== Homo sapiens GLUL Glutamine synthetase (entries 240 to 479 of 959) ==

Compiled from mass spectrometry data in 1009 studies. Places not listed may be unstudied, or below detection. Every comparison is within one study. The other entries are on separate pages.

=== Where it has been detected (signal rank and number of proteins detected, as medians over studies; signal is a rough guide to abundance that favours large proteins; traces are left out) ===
* BxPC-3 cells	rank 1200 of 2400 (1 study)
* T47D cells	rank 1700 of 4800 (7 studies, 780 to 3100)
* DAOY cells	rank 2000 of 7000 (1 study)
* liver microtissues	rank 880 of 1300 (1 study)
* drain fluid	rank 940 of 1500 (1 study)
* pericytes	rank 2000 of 6500 (1 study)
* HaCaT cells	rank 1900 of 6200 (4 studies, 860 to 3100)
* pancreatic stroma	rank 1100 of 2000 (1 study)
* Hs 766T cells	rank 1300 of 2700 (1 study)
* NCI-H660 cells	rank 2400 of 9500 (1 study)
* Caco-2 cells (Homo sapiens with Severe acute respiratory syndrome coronavirus 2)	rank 1800 of 5100 (4 studies, 1300 to 3400)
* 293T cells (Homo sapiens with Severe acute respiratory syndrome coronavirus 2)	rank 2200 of 7600 (1 study)
* adipose tissue mast cells	rank 1400 of 3000 (1 study)
* gingival fibroblasts (Homo sapiens with Human alphaherpesvirus 1)	rank 1800 of 5200 (1 study)
* Huh7 xenograft tumor (Homo sapiens with Mus musculus)	rank 1700 of 4400 (1 study)
* CD34+ hematopoietic stem/progenitor cells	rank 2100 of 7000 (1 study)
* Capan-2 cells	rank 1500 of 3600 (2 studies)
* bile	rank 1100 of 2000 (2 studies, 1000 to 1300)
* iPSC-derived astrocytes (Homo sapiens with JC polyomavirus)	rank 2200 of 7600 (1 study)
* A549-ACE2 cells	rank 1800 of 5100 (1 study)
* neuroepithelial stem cells	rank 1500 of 3200 (1 study)
* MNT-1 cells	rank 1900 of 5800 (2 studies, 1200 to 2700)
* Caco-2 cells	rank 1700 of 4500 (5 studies, 1100 to 3300)
* nasal mucosa	rank 1600 of 4000 (1 study)
* iPSC-derived macrophages	rank 1700 of 4500 (4 studies, 1400 to 2100)
* lymph node perfusate	rank 1000 of 1500 (1 study)
* LS174T cells	rank 1800 of 4700 (2 studies, 1400 to 2200)
* ovarian clear cell carcinoma cells	rank 2000 of 6100 (1 study)
* vertebra	rank 2000 of 5700 (1 study)
* prostate	rank 1800 of 4700 (2 studies, 1700 to 1900)
* Flp-In 293 cells	rank 2300 of 7700 (1 study)
* SW1463 cells	rank 2400 of 8600 (1 study)
* cortical organoids	rank 1800 of 4900 (4 studies, 650 to 2700)
* myoblasts	rank 1200 of 2000 (1 study)
* N/TERT keratinocytes	rank 1800 of 4700 (1 study)
* pancreatic duct-like organoids	rank 1900 of 5200 (2 studies, 1800 to 2000)
* HFFF-TERT fibroblasts (Homo sapiens with Human betaherpesvirus 5)	rank 2200 of 7000 (2 studies, 1800 to 2600)
* prostate cancer cells	rank 2200 of 7100 (3 studies, 1300 to 3800)
* TEX cells	rank 2200 of 6800 (1 study)
* HSB-2 cells	rank 1500 of 3300 (1 study)
* T cells	rank 1400 of 2900 (2 studies, 1300 to 1600)
* SET-2 cells	rank 2100 of 5900 (1 study)
* HT-29 cells	rank 2400 of 8300 (4 studies, 2400 to 3200)
* Huh7 cells (Homo sapiens with SARS coronavirus)	rank 2200 of 6500 (1 study)
* skin	rank 1600 of 3400 (7 studies, 180 to 2900)
* thyroid gland	rank 1700 of 4100 (2 studies, 1700 to 1800)
* HSMM-C3 cells	rank 1700 of 4100 (1 study)
* HFFF2 cells	rank 2200 of 6700 (1 study)
* iris	rank 1400 of 2800 (1 study)
* olfactory mucosa	rank 1600 of 3300 (1 study)
* thrombus	rank 1300 of 2300 (1 study)
* BT-549 cells	rank 2300 of 7000 (3 studies, 1800 to 3300)
* teratoma	rank 1600 of 3400 (1 study)
* synovial fibroblasts	rank 2100 of 6000 (1 study)
* prostate tumor orthograft (Homo sapiens with Mus musculus)	rank 1500 of 3000 (1 study)
* MM6 cells	rank 2100 of 5900 (1 study)
* urothelial cells	rank 2400 of 7500 (1 study)
* pericytes (Homo sapiens with Severe acute respiratory syndrome coronavirus 2)	rank 2200 of 6500 (1 study)
* skin mast cells	rank 1500 of 2900 (1 study)
* granulosa cells	rank 1800 of 4000 (4 studies, 670 to 1900)
* Kasumi-1 cells	rank 1900 of 4500 (3 studies, 1700 to 2600)
* air-liquid interface bronchial epithelial cultures (Homo sapiens with Rhinovirus C)	rank 1200 of 1900 (1 study)
* HPAC cells	rank 1400 of 2400 (3 studies, 680 to 1500)
* LNCaP cells	rank 2300 of 6400 (4 studies, 1500 to 3900)
* breast	rank 2200 of 5900 (3 studies, 730 to 2200)
* urothelial cells (Homo sapiens with BK polyomavirus)	rank 2500 of 7500 (1 study)
* A549-ACE2 cells (Homo sapiens with Severe acute respiratory syndrome coronavirus 2)	rank 2000 of 5200 (1 study)
* U251 cells	rank 2300 of 6600 (2 studies, 2300 to 2400)
* bone marrow leukemic blasts	rank 1300 of 2200 (1 study)
* MKN cells	rank 1300 of 2200 (1 study)
* myocardium	rank 1500 of 2800 (1 study)
* pericytes (Homo sapiens with Human immunodeficiency virus 1 with Severe acute respiratory syndrome coronavirus 2)	rank 2300 of 6500 (1 study)
* limbal epithelial stem cells	rank 1800 of 4100 (1 study)
* SD-1 cells	rank 2200 of 5700 (1 study)
* iPSC-derived dopaminergic neurons	rank 2700 of 8800 (1 study)
* HMEC-1 cells	rank 1700 of 3300 (1 study)
* H4 neuroglioma cells	rank 1700 of 3500 (1 study)
* SEM cells	rank 2600 of 8100 (1 study)
* H226 cells	rank 1600 of 3100 (1 study)
* Merkel cell carcinoma xenograft tumor (Homo sapiens with Mus musculus)	rank 3000 of 11000 (1 study)
* low-grade serous ovarian carcinoma cell lines	rank 2200 of 5500 (1 study)
* RC-K8 cells	rank 2600 of 7800 (1 study)
* Hep3B2.1-7 cells	rank 2400 of 6600 (1 study)
* Huh7 cells (Homo sapiens with Severe acute respiratory syndrome coronavirus 2)	rank 2200 of 5900 (2 studies, 1800 to 2700)
* WaGa cells (Homo sapiens with Merkel cell polyomavirus)	rank 1800 of 4000 (1 study)
* epithelium overlying fibroblastic foci	rank 1500 of 2500 (1 study)
* HEK293A cells	rank 1900 of 4400 (1 study)
* type 2 skeletal muscle fibers	rank 1300 of 1900 (1 study)
* stem cell-derived cerebral organoids	rank 2200 of 5600 (1 study)
* MDA-MB-468 cells	rank 2200 of 5600 (5 studies, 1400 to 2500)
* oral squamous cell carcinoma	rank 2000 of 4600 (1 study)
* diffuse intrinsic pontine glioma cells	rank 1700 of 3300 (1 study)
* HCT116 cells	rank 2300 of 6000 (23 studies, middle half 1600 to 3000)
* SUM159PT cells	rank 2400 of 6400 (3 studies, 2400 to 3000)
* OVCAR-3 cells	rank 2800 of 8700 (2 studies, 2600 to 2900)
* skin fibroblasts	rank 1900 of 4100 (7 studies, 1400 to 2300)
* SH-SY5Y cells	rank 2600 of 7500 (12 studies, middle half 2000 to 2700)
* OCI-AML5 cells	rank 2300 of 5900 (1 study)
* Mono-Mac-6 cells	rank 2300 of 6000 (1 study)
* placenta barrier model	rank 2500 of 7000 (1 study)
* colon	rank 2000 of 4400 (5 studies, 980 to 2700)
* honeycomb cyst airway	rank 1800 of 3500 (1 study)
* THP-1 cells	rank 2200 of 5200 (10 studies, middle half 1700 to 2400)
* BLM cells	rank 2700 of 7700 (1 study)
* type 1 skeletal muscle fibers	rank 1300 of 1900 (1 study)
* colorectal cancer organoids	rank 2400 of 6200 (3 studies, 1800 to 2800)
* induced neurons	rank 2500 of 6700 (4 studies, 1600 to 4100)
* melanoma tumor	rank 1600 of 2700 (1 study)
* SCC61 cells	rank 1800 of 3300 (1 study)
* differentiated neurons	rank 1800 of 3200 (1 study)
* MOLT-4 cells	rank 2300 of 5600 (2 studies, 2000 to 2700)
* iPSC-derived neural cells	rank 2800 of 8300 (1 study)
* IGROV1 cells	rank 2200 of 5200 (1 study)
* exocrine pancreas	rank 2400 of 5800 (2 studies, 1600 to 3100)
* colorectal adenoma	rank 2200 of 5200 (2 studies, 1900 to 2600)
* epidermis of skin equivalent	rank 1900 of 3700 (1 study)
* MV4-11 cells	rank 2500 of 6300 (6 studies, 2100 to 3900)
* fibroblasts	rank 2600 of 6800 (5 studies, 1800 to 3200)
* HFFF-TERT fibroblasts	rank 2600 of 6900 (2 studies, 2400 to 2900)
* BE(2)-C cells	rank 2400 of 5400 (2 studies, 2300 to 2400)
* KM12L4a cells	rank 2400 of 5600 (1 study)
* SK-N-SH cells (Homo sapiens with Japanese encephalitis virus)	rank 1800 of 3200 (1 study)
* esophageal epithelium	rank 1600 of 2500 (1 study)
* astrocytes (Homo sapiens with Human immunodeficiency virus 1 with Severe acute respiratory syndrome coronavirus 2)	rank 2400 of 5600 (1 study)
* midbrain organoids	rank 2500 of 6300 (1 study)
* skull bone marrow	rank 2100 of 4300 (1 study)
* BJ-5ta cells	rank 2600 of 6400 (1 study)
* pelvis bone marrow	rank 2400 of 5500 (1 study)
* brainstem organoids	rank 1800 of 3000 (1 study)
* intestinal organoid monolayers (Homo sapiens with microbial community)	rank 2600 of 6300 (1 study)
* exocrine pancreas parenchyma	rank 2500 of 5900 (1 study)
* HL-60 cells	rank 2400 of 5400 (3 studies, 2100 to 3800)
* LX-2 cells	rank 2800 of 7300 (2 studies, 2200 to 3400)
* foreskin fibroblasts	rank 2300 of 5100 (2 studies, 1400 to 3300)
* astrocytes (Homo sapiens with Severe acute respiratory syndrome coronavirus 2)	rank 2400 of 5600 (1 study)
* THP-1 macrophages (Homo sapiens with Vaccinia virus)	rank 2800 of 7200 (1 study)
* glioblastoma stem cells	rank 1900 of 3400 (1 study)
* 3D bone model	rank 1900 of 3300 (1 study)
* adipose-derived stem cells	rank 1800 of 3100 (1 study)
* iPSC-derived neurons	rank 2700 of 6800 (6 studies, 2300 to 4600)
* colorectal tumor	rank 2300 of 5100 (4 studies, 1500 to 4200)
* SK-N-SH cells (Homo sapiens with West Nile virus)	rank 1900 of 3200 (1 study)
* T24 cells	rank 2900 of 7700 (2 studies, 2600 to 3200)
* 143B cells	rank 2200 of 4500 (1 study)
* trophoblast stem cells	rank 2400 of 5200 (2 studies, 2200 to 2600)
* fibroblasts (Homo sapiens with Murine respirovirus)	rank 2800 of 7300 (1 study)
* H1944 cells	rank 1700 of 2700 (1 study)
* iPSC-derived midbrain dopaminergic neurons	rank 2800 of 6800 (2 studies, 1400 to 4100)
* VL-17A cells	rank 2600 of 6100 (1 study)
* PEER cells	rank 1900 of 3400 (1 study)
* articular chondrocytes	rank 2900 of 7200 (1 study)
* dermal fibroblasts	rank 2600 of 5800 (5 studies, 2200 to 3600)
* infrarenal aorta	rank 1600 of 2300 (1 study)
* ME-1 cells	rank 2600 of 5800 (1 study)
* lymphoma cell lines	rank 3200 of 9100 (1 study)
* mobilized peripheral blood CD34+ cells	rank 3100 of 8300 (1 study)
* kidney organoids	rank 2200 of 4200 (1 study)
* 22Rv1 cells	rank 2400 of 5200 (5 studies, 2000 to 3300)
* femoral artery	rank 2100 of 3600 (1 study)
* skeletal muscle	rank 2100 of 3700 (6 studies, 410 to 3000)
* cardiac microtissue	rank 2000 of 3300 (1 study)
* interventricular septum	rank 2500 of 5400 (1 study)
* induced pluripotent stem cells	rank 3000 of 7700 (14 studies, middle half 2700 to 3500)
* transplanted colon organoids	rank 2300 of 4700 (1 study)
* ovarian carcinoma	rank 2300 of 4400 (1 study)
* LNCaP AI cells	rank 2800 of 6700 (1 study)
* MD55A3 cells	rank 3000 of 7700 (1 study)
* RKO cells	rank 2900 of 7000 (5 studies, 2300 to 3200)
* neutrophils	rank 2000 of 3200 (3 studies, 1200 to 3000)
* left ventricle	rank 2600 of 5600 (4 studies, 1700 to 2600)
* mesenchymal stem cells	rank 2900 of 6900 (2 studies, 2000 to 3700)
* left ventricle myocardium	rank 1800 of 2700 (1 study)
* adrenal gland	rank 2900 of 6900 (2 studies, 2300 to 3500)
* pancreas	rank 2800 of 6300 (2 studies, 2700 to 2900)
* KM12 cells	rank 2300 of 4300 (1 study)
* JeKo-1 cells	rank 2600 of 5500 (1 study)
* peripheral blood leukocytes	rank 2200 of 4100 (1 study)
* neural stem cell spheroids	rank 1800 of 2600 (1 study)
* pluripotent stem cell-derived neurons	rank 2200 of 4100 (1 study)
* MCF-7 cells	rank 2900 of 6600 (19 studies, middle half 1500 to 3500)
* SNU-423 cells	rank 2900 of 6600 (1 study)
* acute myeloid leukemia cells	rank 2300 of 4300 (1 study)
* PLB-985 cells	rank 2700 of 5900 (1 study)
* NCI-H1975 cells	rank 2600 of 5500 (2 studies, 1400 to 3900)
* SU.86.86 cells	rank 3200 of 7900 (1 study)
* tonsil	rank 2500 of 5000 (1 study)
* embryonic stem cells	rank 3300 of 8100 (4 studies, 1100 to 4800)
* pancreatic tumor epithelium	rank 2000 of 3200 (1 study)
* HFFF-TERT fibroblasts (Homo sapiens with Vaccinia virus)	rank 3000 of 6900 (2 studies, 2600 to 3400)
* colon mucosa	rank 2400 of 4600 (2 studies, 1900 to 3000)
* JSQ-3 cells	rank 2100 of 3300 (1 study)
* HepAD38 cells	rank 2400 of 4400 (1 study)
* jejunal enteroids	rank 3000 of 6700 (1 study)
* DU145 cells	rank 2900 of 6200 (2 studies, 2500 to 3300)
* pancreatic cancer cell lines	rank 2200 of 3500 (1 study)
* enteroids	rank 3000 of 6300 (1 study)
* blood neutrophils	rank 2400 of 4300 (4 studies, 1600 to 2700)
* TIG-3 cells	rank 3100 of 6700 (1 study)
* hTERT RPE-1 cells	rank 3300 of 7800 (2 studies, 1900 to 4700)
* HFF-1 cells	rank 3200 of 7200 (2 studies, 2700 to 3700)
* kidney tubulointerstitium	rank 3100 of 6800 (1 study)
* MOLM-13 cells	rank 2900 of 5800 (3 studies, 740 to 3700)
* pancreatic islets	rank 2900 of 5800 (2 studies, 2700 to 3100)
* keratinocytes	rank 2500 of 4200 (4 studies, 1300 to 2600)
* mature monocyte-derived dendritic cells (Homo sapiens with human herpesvirus 1)	rank 2400 of 3800 (1 study)
* SCaBER cells	rank 2800 of 5400 (1 study)
* astrocytes	rank 2400 of 4000 (3 studies, 720 to 2600)
* MM.1S cells	rank 3200 of 6800 (5 studies, 1600 to 4100)
* AML cells	rank 2900 of 5700 (3 studies, 1300 to 4000)
* SK-N-SH cells	rank 2200 of 3300 (1 study)
* cartilage chondrocytes	rank 2200 of 3100 (1 study)
* glioblastoma primary cells	rank 2200 of 3200 (1 study)
* monocyte-derived mature dendritic cells (Homo sapiens with Human alphaherpesvirus 1)	rank 2400 of 3900 (1 study)
* HAP1 cells	rank 3300 of 7100 (8 studies, middle half 2600 to 3600)
* mature monocyte-derived dendritic cells	rank 2400 of 3800 (1 study)
* colon goblet cells	rank 3300 of 6800 (1 study)
* kidney	rank 2700 of 4500 (3 studies, 1700 to 3500)
* BT-474 cells	rank 3600 of 8000 (2 studies, 3300 to 3900)
* iPSC-derived astrocytes	rank 3400 of 6900 (3 studies, 1300 to 3500)
* SW1990 cells	rank 3400 of 7000 (1 study)
* cancer-associated fibroblasts	rank 3300 of 6700 (2 studies, 3100 to 3500)
* A431 cells	rank 3200 of 6200 (2 studies, 2500 to 3900)
* HFFF-TERT fibroblasts (Homo sapiens with human cytomegalovirus)	rank 3100 of 5800 (1 study)
* SNU-387 cells	rank 3300 of 6300 (2 studies, 3200 to 3300)
* SNU-C5 cells (Homo sapiens with Escherichia coli)	rank 3900 of 9100 (1 study)
* heart	rank 2700 of 4300 (2 studies, 2400 to 3000)
* kidney cortex	rank 3200 of 6200 (1 study)
* fibroblasts (Homo sapiens with Human betaherpesvirus 5)	rank 3400 of 6900 (1 study)
* monocyte-derived mature dendritic cells	rank 2600 of 3900 (1 study)
* AML blasts	rank 3100 of 5800 (2 studies, 2700 to 3600)
* 1321N1 cells	rank 4300 of 11000 (1 study)
* GAMG cells	rank 3500 of 7000 (2 studies, 3300 to 3600)
* bone marrow mesenchymal stromal cells	rank 3200 of 5800 (1 study)
* N/TERT-1 keratinocytes	rank 3500 of 6900 (1 study)
* BEAS-2B cells	rank 3000 of 5100 (2 studies, 880 to 5100)
* iPSC-derived cardiomyocytes	rank 3400 of 6500 (3 studies, 3000 to 4100)
* SNU-C5 cells	rank 3800 of 8000 (1 study)
* urothelial tumoroids	rank 2600 of 3800 (1 study)
* bone marrow mesenchymal stem cells	rank 3100 of 5500 (2 studies, 2300 to 3900)
* PeTa cells	rank 2600 of 3700 (1 study)